# Chlorocebus sabaeus A0A0D9R5V2, Nucleolar RNA helicase 2

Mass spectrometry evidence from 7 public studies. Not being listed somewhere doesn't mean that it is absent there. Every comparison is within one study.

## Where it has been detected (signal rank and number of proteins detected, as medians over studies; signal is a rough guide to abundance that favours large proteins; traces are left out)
- COS-7 cells  no. 200 of 7900 (1 study)
- Vero E6 cells  no. 370 of 5100 (2 studies, 190 to 550)
- Vero E6 cells (Chlorocebus sabaeus with Severe acute respiratory syndrome coronavirus 2)  no. 340 of 2900 (6 studies, 190 to 540)